**Rattus norvegicus Ubiquitin-associated protein 2 (Ubap2)**

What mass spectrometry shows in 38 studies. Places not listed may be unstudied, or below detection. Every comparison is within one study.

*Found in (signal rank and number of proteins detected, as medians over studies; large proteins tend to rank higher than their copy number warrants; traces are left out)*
- INS-1 cells  no. 900 of 5000 (1 study)
- RCS cells  no. 870 of 3400 (1 study)
- heart primordium  no. 1300 of 7200 (1 study)
- astrocytes  no. 990 of 3700 (1 study)
- primitive heart tube  no. 1400 of 7100 (1 study)
- prostate  no. 1000 of 3900 (1 study)
- PC12 cells  no. 1200 of 3700 (2 studies, 1200 to 1300)
- cardiomyocytes  no. 1400 of 4000 (3 studies, 980 to 1400)
- INS-1E cells  no. 1900 of 6300 (2 studies, 1700 to 2100)
- cardiac fibroblasts  no. 1500 of 2800 (1 study)
- spermatids  no. 1900 of 4200 (1 study)
- submandibular gland  no. 2000 of 4700 (1 study)
- cerebellum molecular layer  no. 2200 of 5100 (1 study)
- spermatocytes  no. 2100 of 4300 (1 study)
- atrial cardiomyocytes  no. 2100 of 4400 (1 study)
- cortical neurons  no. 2400 of 4700 (1 study)
- Sertoli cells  no. 2300 of 4400 (1 study)
- bone marrow mesenchymal stromal cells  no. 3000 of 7300 (1 study)
- skeletal muscle  no. 2100 of 3400 (1 study)
- testis  no. 2700 of 5600 (1 study)
- cerebellar white matter  no. 2500 of 4900 (1 study)
- cultured neuronal cells  no. 2900 of 6300 (1 study)
- heart  no. 3000 of 6400 (3 studies, 730 to 3400)
- thymus  no. 2400 of 3800 (1 study)
- frontal cortex  no. 3100 of 6700 (1 study)
- NR8383 cells  no. 3000 of 6000 (1 study)
- hippocampus  no. 3400 of 6800 (4 studies, 1100 to 4300)
- medial prefrontal cortex  no. 2800 of 4500 (1 study)
- R28 cells  no. 2800 of 4200 (1 study)
- right atrium  no. 3500 of 5700 (1 study)
- left atrium  no. 3600 of 5600 (1 study)
- right ventricle  no. 3500 of 5300 (1 study)
- trigeminal ganglion  no. 3400 of 4800 (1 study)
- left ventricle  no. 3600 of 5400 (1 study)
- neurointermediate lobe of pituitary  no. 4400 of 7000 (1 study)

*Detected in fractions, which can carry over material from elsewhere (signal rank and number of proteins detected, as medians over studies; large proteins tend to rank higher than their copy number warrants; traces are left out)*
- INS-1E cells, membranes  no. 1600 of 9300 (1 study)
- INS-1E cells, cytoplasm  no. 1800 of 6800 (1 study)

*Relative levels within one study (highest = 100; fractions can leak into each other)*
- skeletal muscle 100, testis 82, kidney 41, lung 37
- fractions of INS-1E cells: membranes 100, cytoplasm 83, whole 71, nucleus 39

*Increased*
- doxorubicin vs saline, in hearts of young Sprague-Dawley rats, males and females pooled: 1.7× (n=6)
- pregnancy (day 18 of gestation) vs non-pregnant, in liver of adult female Wistar rats: 1.6× (n=7)

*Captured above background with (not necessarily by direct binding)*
- UV crosslinked vs non-crosslinked, phenylephrine-treated cells, in RNA-interactome-capture pull-downs from cultured neonatal rat cardiomyocytes: 2.1× (n=2)

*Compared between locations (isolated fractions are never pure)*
- nucleus vs total lysate, in Rattus norvegicus INS-1E cells: 1.9× lower (n=3)
- leg muscle vs kidney, in Rattus norvegicus: 2.7× higher (n=4)
- testis vs kidney, in Rattus norvegicus: 2.1× higher (n=4)